# NCU07757 Transcription initiation factor TFIID complex 60 kDa subunit, Neurospora crassa

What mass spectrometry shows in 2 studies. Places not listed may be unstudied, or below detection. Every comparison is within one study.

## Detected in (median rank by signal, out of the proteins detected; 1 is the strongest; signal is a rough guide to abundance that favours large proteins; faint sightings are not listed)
conidia	#1500 of 3600 (1 study)
mycelium	#1800 of 3600 (1 study)
cultured cells	#1900 of 3600 (1 study)